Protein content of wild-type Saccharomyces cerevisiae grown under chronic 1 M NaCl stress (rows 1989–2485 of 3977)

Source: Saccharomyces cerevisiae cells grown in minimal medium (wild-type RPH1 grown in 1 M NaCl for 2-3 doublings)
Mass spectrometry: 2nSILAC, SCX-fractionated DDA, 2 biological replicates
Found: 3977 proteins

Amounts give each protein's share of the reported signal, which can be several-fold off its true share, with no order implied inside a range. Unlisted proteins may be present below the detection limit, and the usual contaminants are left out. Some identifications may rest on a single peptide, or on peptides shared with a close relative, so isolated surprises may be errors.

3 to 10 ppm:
gene name	protein
ABD1	mRNA cap guanine-N(7) methyltransferase
ACL4	Assembly chaperone of RPL4
ADI1	Acireductone dioxygenase
ADR1	Regulatory protein ADR1
AFG1	Protein AFG1
AIM24	Altered inheritance of mitochondria protein 24, mitochondrial
AIM3	Altered inheritance of mitochondria protein 3
AIM39	Altered inheritance of mitochondria protein 39, mitochondrial
AKR1	Palmitoyltransferase AKR1
ALD2	Aldehyde dehydrogenase [NAD(P)+] 1
ALG13	UDP-N-acetylglucosamine transferase subunit ALG13
ALR1	Magnesium transporter ALR1
ANB1	Eukaryotic translation initiation factor 5A-2
APA2	Diadenosine 5',5'''-P1,P4-tetraphosphate phosphorylase 2
APJ1	J domain-containing protein APJ1
APL2	AP-1 complex subunit beta-1
APL5	AP-3 complex subunit delta
APL6	AP-3 complex subunit beta
APM3	AP-3 complex subunit mu
APM4	AP-2 complex subunit mu
ARP9	Actin-like protein ARP9
ASK1	DASH complex subunit ASK1
ATG21	Autophagy-related protein 21
ATG44	Mitofissin
ATG8	Autophagy-related protein 8
ATX1	Copper chaperone ATX1
AXL2	Axial budding pattern protein 2
BDF1	Bromodomain-containing factor 1
BDP1	Transcription factor TFIIIB component B''
BMT6	25S rRNA (uridine(2843)-N(3))-methyltransferase
BNI4	Protein BNI4
BOI1	BEM1-interacting protein 1
BOL3	BolA-like protein 3
BPL1	Biotin--protein ligase
BRE2	COMPASS component BRE2
BSP1	F-actin capping regulator BSP1
BUD2	Inhibitory regulator protein BUD2/CLA2
BUD21	U3 small nucleolar RNA-associated protein 16
BUD27	Bud site selection protein 27
BUD3	Bud site selection protein 3
CAB2	Phosphopantothenate--cysteine ligase CAB2
CAB4	Phosphopantetheine adenylyltransferase
CAF16	CCR4-associated factor 16
CBK1	Serine/threonine-protein kinase CBK1
CDC1	Cell division control protein 1
CDC123	Translation initiation factor eIF2 assembly protein
CDC40	Pre-mRNA-processing factor 17
CDC50	Phospholipid-transporting ATPase accessory subunit CDC50
CDC9	DNA ligase 1
CFT2	Cleavage factor two protein 2
CGR1	rRNA-processing protein CGR1
CIT2	Citrate synthase, peroxisomal
CLP1	mRNA cleavage and polyadenylation factor CLP1
CMC2	COX assembly mitochondrial protein 2
COG2	Conserved oligomeric Golgi complex subunit 2
COQ1	Hexaprenyl pyrophosphate synthase, mitochondrial
COX2	Cytochrome c oxidase subunit 2
COX5B	Cytochrome c oxidase subunit 5B, mitochondrial
COX9	Cytochrome c oxidase subunit 9, mitochondrial
CPT1	Cholinephosphotransferase 1
CRH1	Congo red hypersensitive protein 1
CSE2	Mediator of RNA polymerase II transcription subunit 9
CTF18	Chromosome transmission fidelity protein 18
CTK3	CTD kinase subunit gamma
CUE4	CUE domain-containing protein CUE4
CWC2	Pre-mRNA-splicing factor CWC2
CYB2	L-lactate dehydrogenase (cytochrome)
CYC1	Cytochrome c isoform 1
DAP1	Damage response protein 1
DBF2	Cell cycle protein kinase DBF2
DBP10	ATP-dependent RNA helicase DBP10
DCP1	mRNA-decapping enzyme subunit 1
DCR2	Phosphatase DCR2
DET1	Broad-range acid phosphatase DET1
DFG5	Mannan endo-1,6-alpha-mannosidase DFG5
DFR1	Dihydrofolate reductase
DHR2	Probable ATP-dependent RNA helicase DHR2
DIC1	Mitochondrial dicarboxylate transporter
DIG1	Down-regulator of invasive growth 1
DIP5	Dicarboxylic amino acid permease
DNF1	Phospholipid-transporting ATPase DNF1
DOS2	Protein DOS2
DSE4	Glucan endo-1,3-beta-D-glucosidase 1
DUG3	Probable glutamine amidotransferase DUG3
ECM21	Protein ECM21
ECM32	Putative ATP-dependent RNA helicase ECM32
EDC1	Enhancer of mRNA-decapping protein 1
EDC3	Enhancer of mRNA-decapping protein 3
EFG1	rRNA-processing protein EFG1
EFM2	Protein-lysine N-methyltransferase EFM2
EFM4	Protein-lysine N-methyltransferase EFM4
ELF1	Transcription elongation factor 1
ERG12	Mevalonate kinase
ERG25	C-4 methylsterol oxidase ERG25
ERG3	Delta(7)-sterol 5(6)-desaturase ERG3
ERJ5	ER-localized J domain-containing protein 5
ERO1	Endoplasmic oxidoreductin-1
ERP2	Protein ERP2
ERP4	Protein ERP4
ERP5	Protein ERP5
ERV1	Mitochondrial FAD-linked sulfhydryl oxidase ERV1
ERV41	ER-derived vesicles protein ERV41
ESF1	Pre-rRNA-processing protein ESF1
FAA3	Long-chain-fatty-acid--CoA ligase 3
FAP7	Adenylate kinase isoenzyme 6 homolog FAP7
FES1	Hsp70 nucleotide exchange factor FES1
FET3	Iron transport multicopper oxidase FET3
FIS1	Mitochondrial fission 1 protein
FKH1	Fork head protein homolog 1
FLC2	Flavin carrier protein 2
FMC1	ATP synthase assembly factor FMC1, mitochondrial
FMP10	Uncharacterized mitochondrial membrane protein FMP10
FMP46	Putative redox protein FMP46, mitochondrial
FOL1	Folic acid synthesis protein FOL1
FUS3	Mitogen-activated protein kinase FUS3
FYV8	Protein FYV8
GAR1	H/ACA ribonucleoprotein complex subunit GAR1
GCN2	eIF-2-alpha kinase GCN2
GEA2	ARF guanine-nucleotide exchange factor 2
GID7	GID complex subunit 7
GIR2	Protein GIR2
GNA1	Glucosamine 6-phosphate N-acetyltransferase
GPA2	Guanine nucleotide-binding protein alpha-2 subunit
GPI12	N-acetylglucosaminyl-phosphatidylinositol de-N-acetylase
GPI13	GPI ethanolamine phosphate transferase 3
GRX5	Monothiol glutaredoxin-5, mitochondrial
GSC2	1,3-beta-glucan synthase component GSC2
GSH1	Glutamate--cysteine ligase
GSP2	GTP-binding nuclear protein GSP2/CNR2
GSY1	Glycogen [starch] synthase isoform 1
GTB1	Glucosidase 2 subunit beta
GYL1	Probable GTPase-activating protein GYL1
GYP7	GTPase-activating protein GYP7
HAT2	Histone acetyltransferase type B subunit 2
HBN1	Putative nitroreductase HBN1
HOS4	Protein HOS4
HPR1	THO complex subunit HPR1
HRB1	Serine/arginine (SR)-type shuttling mRNA binding protein HRB1
HST1	NAD-dependent protein deacetylase HST1
HST2	NAD-dependent protein deacetylase HST2
HSU1	Homocysteine/cysteine synthase
HTL1	High temperature lethal protein 1
HUB1	Ubiquitin-like modifier HUB1
IES3	Ino eighty subunit 3
IES5	Ino eighty subunit 5
IGO2	mRNA stability protein IGO2
IML1	Vacuolar membrane-associated protein IML1
IMP2'	Sugar utilization regulatory protein IMP2
IMP3	U3 small nucleolar ribonucleoprotein protein IMP3
INM1	Inositol monophosphatase 1
INN1	Ingression protein 1
INP52	Polyphosphatidylinositol phosphatase INP52
IPI3	Pre-rRNA-processing protein IPI3
IRC22	Increased recombination centers protein 22
ISW2	ISWI chromatin-remodeling complex ATPase ISW2
IWR1	RNA polymerase II nuclear localization protein IWR1
IXR1	Intrastrand cross-link recognition protein
KAE1	tRNA N6-adenosine threonylcarbamoyltransferase
KAP114	Importin subunit beta-5
KAP122	Importin beta-like protein KAP122
KEL2	Kelch repeat-containing protein 2
KEL3	Kelch repeat-containing protein 3
KTI12	Protein KTI12
KTR6	Mannosyltransferase KTR6
LGE1	Transcriptional regulatory protein LGE1
LIP5	Lipoyl synthase, mitochondrial
LOA1	Lysophosphatidic acid:oleoyl-CoA acyltransferase 1
LRP1	Exosome complex protein LRP1
MAM33	Mitochondrial acidic protein MAM33
MCD1	Sister chromatid cohesion protein 1
MCD4	GPI ethanolamine phosphate transferase 1
MCH4	Probable transporter MCH4
MCM2	DNA replication licensing factor MCM2
MCP2	ABC1 family protein MCP2
MCT1	Malonyl CoA-acyl carrier protein transacylase, mitochondrial
MDH2	Malate dehydrogenase, cytoplasmic
MDL2	ATP-dependent permease MDL2, mitochondrial
MDS3	Negative regulator of sporulation MDS3
MED11	Mediator of RNA polymerase II transcription subunit 11
MEF1	Elongation factor G, mitochondrial
MET5	Sulfite reductase [NADPH] subunit beta
MEX67	mRNA export factor MEX67
MFT1	THO complex subunit MFT1
MGM1	Dynamin-like GTPase MGM1, mitochondrial
MGR1	Mitochondrial inner membrane i-AAA protease supercomplex subunit MGR1
MIC19	MICOS complex subunit MIC19
MIP1	DNA polymerase gamma
MIT1	Transcriptional regulator MIT1
MKS1	Negative regulator of RAS-cAMP pathway
MLC2	Myosin light chain 2
MON2	Protein MON2
MOT1	TATA-binding protein-associated factor MOT1
MPE1	Protein MPE1
MPH1	ATP-dependent DNA helicase MPH1
MRP7	Large ribosomal subunit protein bL27m
MRPL15	Large ribosomal subunit protein mL57
MRPL17	Large ribosomal subunit protein mL46
MRPL20	Large ribosomal subunit protein mL58
MRPL22	Large ribosomal subunit protein uL22m
MRPL32	Large ribosomal subunit protein bL32m
MRPL38	Large ribosomal subunit protein uL14m
MRPL6	Large ribosomal subunit protein uL6m
MRPL8	Large ribosomal subunit protein bL17m
MRPS5	Small ribosomal subunit protein uS5m
MSC7	Putative aldehyde dehydrogenase-like protein YHR039C
MSN2	Zinc finger protein MSN2
MSN4	Zinc finger protein MSN4
MSW1	Tryptophan--tRNA ligase, mitochondrial
MVB12	Multivesicular body sorting factor 12
MYO4	Myosin-4
NBP2	NAP1-binding protein 2
NGG1	SAGA complex subunit NGG1
NHP10	Non-histone protein 10
NMD3	60S ribosomal export protein NMD3
NMD5	Nonsense-mediated mRNA decay protein 5
NNR1	NAD(P)H-hydrate epimerase
NOC3	Nucleolar complex-associated protein 3
NOP53	Ribosome biogenesis protein NOP53
NOP8	60S ribosome subunit biogenesis protein NOP8
NPY1	NAD-capped RNA hydrolase NPY1
NTH2	Probable trehalase
NUP120	Nucleoporin NUP120
NUP157	Nucleoporin NUP157
NUP53	Nucleoporin NUP53
OAC1	Mitochondrial oxaloacetate transport protein
OCA1	Putative tyrosine-protein phosphatase OCA1
OCH1	Initiation-specific alpha-1,6-mannosyltransferase
OPI3	Phosphatidyl-N-methylethanolamine N-methyltransferase
ORM1	Protein ORM1
OST6	Dolichyl-diphosphooligosaccharide--protein glycosyltransferase subunit OST6
OTU2	OTU domain-containing protein 2
OXA1	Mitochondrial inner membrane protein OXA1
PAC10	Prefoldin subunit 3
PAH1	Phosphatidic acid phosphohydrolase 1
PAM18	Mitochondrial import inner membrane translocase subunit TIM14
PAN3	PAN2-PAN3 deadenylation complex subunit PAN3
PBA1	Proteasome chaperone 1
PCF11	Protein PCF11
PDS5	Sister chromatid cohesion protein PDS5
PEP5	E3 ubiquitin-protein ligase PEP5
PEP8	Carboxypeptidase Y-deficient protein 8
PEX30	Peroxisomal membrane protein PEX30
PHM7	Phosphate metabolism protein 7
PIB2	Glutamine sensor PIB2
PIC2	Mitochondrial phosphate carrier protein 2
PIH1	Protein interacting with Hsp90 1
PIR1	Cell wall mannoprotein PIR1
PIS1	CDP-diacylglycerol--inositol 3-phosphatidyltransferase
PKC1	Protein kinase C-like 1
PMT6	Dolichyl-phosphate-mannose--protein mannosyltransferase 6
POL1	DNA polymerase alpha catalytic subunit A
POL3	DNA polymerase delta catalytic subunit
POL31	DNA polymerase delta small subunit
POP2	Poly(A) ribonuclease POP2
POP5	Ribonuclease P/MRP protein subunit POP5
PPX1	Polyphosphatase
PRI1	DNA primase small subunit
PRP19	Pre-mRNA-processing factor 19
PRP2	Pre-mRNA-splicing factor ATP-dependent RNA helicase-like protein PRP2
PRP21	Pre-mRNA-splicing factor PRP21
PRP46	Pre-mRNA-splicing factor PRP46
PRR1	Serine/threonine-protein kinase PRR1
PRS2	Ribose-phosphate pyrophosphokinase 2
PSK1	Serine/threonine-protein kinase PSK1
PSP1	Protein PSP1
PSR2	Probable phosphatase PSR2
PST1	Cell wall mannoprotein PST1
PTA1	Pre-tRNA-processing protein PTA1
PTC4	Protein phosphatase 2C homolog 4
PTC7	Protein phosphatase 2C homolog 7, mitochondrial
PTI1	Protein PTI1
PTM1	Membrane protein PTM1
PTP3	Tyrosine-protein phosphatase 3
PXR1	Protein PXR1
QCR10	Cytochrome b-c1 complex subunit 10, mitochondrial
QCR8	Cytochrome b-c1 complex subunit 8, mitochondrial
RAD27	Flap endonuclease 1
RAD3	General transcription and DNA repair factor IIH helicase subunit XPD/RAD3
RAD52	DNA repair and recombination protein RAD52
RAD6	Ubiquitin-conjugating enzyme E2 2
RCF1	Respiratory supercomplex factor 1, mitochondrial
RDH54	DNA repair and recombination protein RDH54
REX2	Oligoribonuclease, mitochondrial
RGD1	RHO GTPase-activating protein RGD1
RIX7	Ribosome biogenesis ATPase RIX7
RKM1	Ribosomal lysine N-methyltransferase 1
RNA15	mRNA 3'-end-processing protein RNA15
RNH70	RNA exonuclease 1
ROT2	Glucosidase 2 subunit alpha
RPA14	DNA-directed RNA polymerase I subunit RPA14
RPA34	DNA-directed RNA polymerase I subunit RPA34
RPB3	DNA-directed RNA polymerase II subunit RPB3
RPB5	DNA-directed RNA polymerases I, II, and III subunit RPABC1
RPB7	DNA-directed RNA polymerase II subunit RPB7
RPB9	DNA-directed RNA polymerase II subunit RPB9
RPC31	DNA-directed RNA polymerase III subunit RPC7
RPC82	DNA-directed RNA polymerase III subunit RPC3
RPF1	Ribosome production factor 1
RPP1B	Large ribosomal subunit protein P1B
RPS14B	Small ribosomal subunit protein uS11B
RRP15	Ribosomal RNA-processing protein 15
RRP42	Exosome complex component RRP42
RRP46	Exosome complex component RRP46
RRP7	Ribosomal RNA-processing protein 7
RRP8	25S rRNA (adenine(645)-N(1))-methyltransferase
RRT2	Diphthine methyltransferase
RSC3	Chromatin structure-remodeling complex protein RSC3
RSC58	Chromatin structure-remodeling complex protein RSC58
RSM23	Small ribosomal subunit protein mS29
RSM7	Small ribosomal subunit protein uS7m
RSN1	Uncharacterized protein RSN1
RSR1	Ras-related protein RSR1
RTS3	Protein phosphatase type 2A regulatory subunit RTS3
RTT10	tRNA (34-2'-O)-methyltransferase regulator RTT10
SAC3	Nuclear mRNA export protein SAC3
SAP1	Protein SAP1
SAT4	Serine/threonine-protein kinase HAL4/SAT4
SDH4	Succinate dehydrogenase [ubiquinone] cytochrome b small subunit, mitochondrial
SDH7	Succinate dehydrogenase assembly factor 3, mitochondrial
SDO1	Ribosome maturation protein SDO1
SDS23	Protein SDS23
SEC10	Exocyst complex component SEC10
SEC11	Signal peptidase complex catalytic subunit SEC11
SEC22	Protein transport protein SEC22
SEC61	Protein transport protein SEC61
SET2	Histone-lysine N-methyltransferase, H3 lysine-36 specific
SET5	Histone-lysine N-methyltransferase SET5
SFP1	Transcription factor SFP1
SFT1	Protein transport protein SFT1
SFT2	Protein transport protein SFT2
SGF73	SAGA complex subunit SGF73
SIL1	Nucleotide exchange factor SIL1
SKN1	Beta-glucan synthesis-associated protein SKN1
SKN7	Transcription factor SKN7
SLH1	RQC trigger complex helicase SLH1
SLK19	Kinetochore protein SLK19
SLM1	Phosphatidylinositol 4,5-bisphosphate-binding protein SLM1
SLX5	E3 ubiquitin-protein ligase complex SLX5-SLX8 subunit SLX5
SMC2	Structural maintenance of chromosomes protein 2
SMC4	Structural maintenance of chromosomes protein 4
SMD2	Small nuclear ribonucleoprotein Sm D2
SNA3	Protein SNA3
SNC2	Synaptobrevin homolog 2
SND1	SRP-independent targeting protein 1
SNF2	Transcription regulatory protein SNF2
SNF6	Transcription regulatory protein SNF6
SNZ1	Pyridoxal 5'-phosphate synthase subunit SNZ1
SOK1	Protein SOK1
SOL2	6-phosphogluconolactonase-like protein 2
SPC42	Spindle pole body component SPC42
SPE2	S-adenosylmethionine decarboxylase proenzyme
SPT15	TATA-box-binding protein
SPT8	SAGA complex subunit SPT8
SRP102	Signal recognition particle receptor subunit beta
SRY1	L-threo-3-hydroxyaspartate ammonia-lyase
SSF2	Ribosome biogenesis protein SSF2
SSH1	Sec sixty-one protein homolog
SSK1	Osmolarity two-component system protein SSK1
SSP120	Protein SSP120
SSQ1	Iron-sulfur cluster biogenesis chaperone, mitochondrial
SSU72	RNA polymerase II subunit A C-terminal domain phosphatase SSU72
STB3	Protein STB3
STE14	Protein-S-isoprenylcysteine O-methyltransferase
STE18	Guanine nucleotide-binding protein subunit gamma
STE2	Pheromone alpha factor receptor
STE23	A-factor-processing enzyme
STE4	Guanine nucleotide-binding protein subunit beta
STE5	Protein STE5
STV1	V-type proton ATPase subunit a, Golgi isoform
SUA5	Threonylcarbamoyl-AMP synthase
SUN4	Probable secreted beta-glucosidase SUN4
SUR7	Protein SUR7
SWC5	SWR1-complex protein 5
SWD2	COMPASS component SWD2
SYH1	SMY2 homolog 2
SYO1	Synchronized import protein 1
TAE1	Alpha N-terminal protein methyltransferase 1
TAF10	SAGA complex/transcription factor TFIID complex subunit TAF10
TAF12	SAGA complex/transcription factor TFIID complex subunit TAF12
TAF6	SAGA complex/transcription factor TFIID complex subunit TAF6
TAF9	SAGA complex/transcription factor TFIID complex subunit TAF9
TAH1	TPR repeat-containing protein associated with Hsp90
TAP42	Type 2A phosphatase-associated protein 42
TAT1	Valine/tyrosine/tryptophan amino-acid permease 1
TCD1	tRNA threonylcarbamoyladenosine dehydratase 1
TDA10	Probable ATP-dependent kinase TDA10
TES1	Peroxisomal acyl-coenzyme A thioester hydrolase 1
TEX1	Protein TEX1
TFA1	Transcription initiation factor IIE subunit alpha
TFA2	Transcription initiation factor IIE subunit beta
TFB6	General transcription and DNA repair factor IIH subunit TFB6
TFC7	Transcription factor tau 55 kDa subunit
TGL4	Triacylglycerol lipase 4
THI80	Thiamine pyrophosphokinase
TIM10	Mitochondrial import inner membrane translocase subunit TIM10
TIM23	Mitochondrial import inner membrane translocase subunit TIM23
TIM54	Mitochondrial import inner membrane translocase subunit TIM54
TMN3	Transmembrane 9 superfamily member 3
TOM5	Mitochondrial import receptor subunit TOM5
TOS7	Uncharacterized membrane protein TOS7
TPT1	tRNA 2'-phosphotransferase
TRA1	SAGA complex/NuA4 acetyltransferase complex subunit TRA1
TRM10	tRNA (guanine(9)-N1)-methyltransferase
TRM11	tRNA (guanine(10)-N(2))-methyltransferase
TRM112	Multifunctional methyltransferase subunit TRM112
TRM2	tRNA (uracil(54)-C(5))-methyltransferase
TRM3	tRNA (guanosine(18)-2'-O)-methyltransferase
TRM9	tRNA (carboxymethyluridine(34)-5-O)-methyltransferase
TRS31	Trafficking protein particle complex subunit 31
TRX3	Thioredoxin-3, mitochondrial
TSR2	Pre-rRNA-processing protein TSR2
TSR4	20S rRNA accumulation protein 4
TYR1	Prephenate dehydrogenase [NADP(+)]
UBA4	Adenylyltransferase and sulfurtransferase UBA4
UBC9	SUMO-conjugating enzyme UBC9
UBP10	Ubiquitin carboxyl-terminal hydrolase 10
UBP13	Ubiquitin carboxyl-terminal hydrolase 13
UBX4	UBX domain-containing protein 4
UFD2	E4 ubiquitin-protein ligase UFD2
UIP4	ULP1-interacting protein 4
URB1	Nucleolar pre-ribosomal-associated protein 1
USA1	U1 SNP1-associating protein 1
UTP11	U3 small nucleolar RNA-associated protein 11
UTP5	U3 small nucleolar RNA-associated protein 5
UTP6	U3 small nucleolar RNA-associated protein 6
UTP9	U3 small nucleolar RNA-associated protein 9
UTR4	Enolase-phosphatase E1
VAC14	Vacuole morphology and inheritance protein 14
VBA4	Vacuolar basic amino acid transporter 4
VMA22	Vacuolar ATPase assembly protein VMA22
VMA7	V-type proton ATPase subunit F
VMS1	tRNA endonuclease VMS1
VPS27	Vacuolar protein sorting-associated protein 27
VPS29	Vacuolar protein sorting-associated protein 29
VPS30	Vacuolar protein sorting-associated protein 30
VPS33	Vacuolar protein sorting-associated protein 33
VPS35	Vacuolar protein sorting-associated protein 35
VPS36	Vacuolar protein-sorting-associated protein 36
VPS5	Vacuolar protein sorting-associated protein 5
VTA1	Vacuolar protein sorting-associated protein VTA1
VTC5	Vacuole transporter chaperone complex subunit 5
VTS1	RNA-binding protein VTS1
WHI2	Growth regulation protein
WHI4	Protein WHI4
WSC2	Cell wall integrity and stress response component 2
XRS2	DNA repair protein XRS2
YAF9	Protein AF-9 homolog
YAK1	Dual specificity protein kinase YAK1
YAP1	AP-1-like transcription factor YAP1
YBL028C	UPF0642 protein YBL028C
YBL086C	Uncharacterized protein YBL086C
YBR062C	Uncharacterized RING finger protein YBR062C
YBR085C-A	Uncharacterized protein YBR085C-A
YBR096W	Probable thioesterase YBR096W
YBR137W	UPF0303 protein YBR137W
YBR241C	Probable metabolite transport protein YBR241C
YCR016W	Uncharacterized protein YCR016W
YDR131C	F-box protein YDR131C
YDR262W	FAS1 domain-containing protein YDR262W
YDR381C-A	Uncharacterized mitochondrial outer membrane protein YDR381C-A
YDR391C	Uncharacterized protein YDR391C
YDR476C	Uncharacterized protein YDR476C
YEH2	Sterol esterase 2
YER034W	Uncharacterized protein YER034W
YER079W	Uncharacterized protein YER079W
YGK1	5'-deoxynucleotidase YGK1
YGL117W	Uncharacterized protein YGL117W
YGR266W	Uncharacterized protein YGR266W
YHR122W	MIP18 family protein YHR122W
YHR138C	Uncharacterized protein YHR138C
YJL049W	Uncharacterized protein YJL049W
YJL133C-A	Uncharacterized protein YJL133C-A
YKL063C	Uncharacterized protein YKL063C
YKL100C	Probable intramembrane protease YKL100C
YLR108C	BTB/POZ domain-containing protein YLR108C
YLR118C	Acyl-protein thioesterase 1
YLR326W	Uncharacterized membrane protein YLR326W
YLR413W	Cell membrane protein YLR413W
YLR419W	Putative ATP-dependent RNA helicase YLR419W
YMC1	Mitochondrial glycine transporter YMC1
YNL035C	Uncharacterized WD repeat-containing protein YNL035C
YNL194C	Uncharacterized plasma membrane protein YNL194C
YOR020W-A	Uncharacterized protein YOR020W-A
YOS1	Protein transport protein YOS1
YOS9	Protein OS-9 homolog
YPI1	Type 1 phosphatases regulator YPI1
YPL245W	Uncharacterized protein YPL245W
YPL247C	WD repeat-containing protein YPL247C
YPR010C-A	UPF0495 protein YPR010C-A
YPR063C	Uncharacterized protein YPR063C
YPR089W	Dilute domain-containing protein YPR089W
YPR098C	Uncharacterized mitochondrial outer membrane protein YPR098C
YPR147C	Lipid droplet-associated triacylglycerol lipase
YPT6	GTP-binding protein YPT6
YRB30	Ran-specific GTPase-activating protein 30
YVC1	Calcium channel YVC1
ZDS2	Protein ZDS2